# HNRNPF – Heterogeneous nuclear ribonucleoprotein F, Bos taurus

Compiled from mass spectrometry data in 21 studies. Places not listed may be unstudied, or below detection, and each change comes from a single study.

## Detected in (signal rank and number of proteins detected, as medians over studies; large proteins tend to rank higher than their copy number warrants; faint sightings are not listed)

  myoblasts [no. 250 of 4800 (1 study)]
  peripheral blood lymphocytes [no. 220 of 1900 (1 study)]
  testis [no. 460 of 4400 (1 study)]
  embryo [no. 300 of 1700 (1 study)]
  milk somatic cells [no. 320 of 1500 (1 study)]
  blastocyst [no. 420 of 2200 (2 studies, 380 to 460)]
  granulosa cells [no. 630 of 4100 (1 study)]
  anterior pituitary [no. 680 of 3800 (1 study)]
  soft palate epithelial cells (Bos taurus with Foot-and-mouth disease virus) [no. 590 of 2400 (1 study)]
  kidney [no. 990 of 5200 (1 study)]
  rumen epithelium [no. 750 of 3000 (1 study)]
  endometrial epithelial cells [no. 600 of 1700 (1 study)]
  arcuate nucleus [no. 1000 of 4300 (1 study)]
  cumulus cells [no. 780 of 2100 (1 study)]
  corpus luteum [no. 750 of 1700 (1 study)]
  4-6 cell embryo [no. 920 of 1600 (1 study)]
  submandibular gland [no. 1400 of 3100 (1 study)]
  MDBK cells [no. 1600 of 3100 (1 study)]
  MDBK cells (Bos taurus with Caprine alphaherpesvirus 1) [no. 1700 of 3100 (1 study)]

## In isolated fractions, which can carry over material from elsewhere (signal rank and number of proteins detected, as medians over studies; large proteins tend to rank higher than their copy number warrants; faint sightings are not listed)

  endometrium, decellularized extracellular matrix [no. 160 of 1900 (1 study)]
  oviduct, decellularized extracellular matrix [no. 230 of 2500 (1 study)]
  BL20 cells, extracellular vesicles (Bos taurus with Theileria annulata) [no. 200 of 810 (1 study)]
  ovarian medulla, decellularized extracellular matrix [no. 340 of 2200 (1 study)]
  ovarian cortex, decellularized extracellular matrix [no. 320 of 1900 (1 study)]
  liver, membranes [no. 280 of 1000 (1 study)]

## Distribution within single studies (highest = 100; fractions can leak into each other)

  endometrium decellularized extracellular matrix 100, oviduct decellularized extracellular matrix 70, ovarian cortex decellularized extracellular matrix 45, ovarian medulla decellularized extracellular matrix 42

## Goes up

  estrous cycle day >18 vs day 13-17 (regression) — corpus luteum of German Fleckvieh dairy cows — 1.6× (n=8)

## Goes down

  pregnancy month >7 vs month 1-2 — corpus luteum of German Fleckvieh dairy cows — 1.6× (n=8)
  conventional differentiation medium vs undifferentiated myoblasts in myoblast medium — primary bovine myoblast lines derived from skeletal muscle and expanded in culture — 1.5× (n=2)